## OTUB1 Ubiquitin thioesterase, Cavia porcellus [H0WBB9]

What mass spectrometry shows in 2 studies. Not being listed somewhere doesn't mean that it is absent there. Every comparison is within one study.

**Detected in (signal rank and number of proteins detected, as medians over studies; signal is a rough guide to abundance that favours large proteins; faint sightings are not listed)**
  retina	rank 860 of 6600 (1 study)
  choroid	rank 1000 of 6700 (1 study)
  cochlea	rank 540 of 1300 (1 study)
  sclera	rank 1300 of 6100 (1 study)